# Gallus gallus cRhoA GTP-binding protein

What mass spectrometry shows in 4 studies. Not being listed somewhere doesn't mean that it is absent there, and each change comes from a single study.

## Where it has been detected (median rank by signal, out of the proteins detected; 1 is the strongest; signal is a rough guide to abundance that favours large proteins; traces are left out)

- midbrain; rank 240 of 5800 (1 study)
- chondrogenic micromass culture; rank 490 of 5900 (1 study)
- breast muscle; rank 700 of 1300 (1 study)

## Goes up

- day 15 vs day 1 of chondrogenic culture, in chondrogenic micromass cultures from chicken embryonic limb bud chondroprogenitor cells: 4.4× (n=3)
- day 6 vs day 1 of chondrogenic culture, in chondrogenic micromass cultures from chicken embryonic limb bud chondroprogenitor cells: 3.1× (n=3)

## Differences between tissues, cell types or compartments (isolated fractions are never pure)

- migrasomes (collagen) vs cell body, in Gallus gallus embryo cells: 1.9× higher (n=3)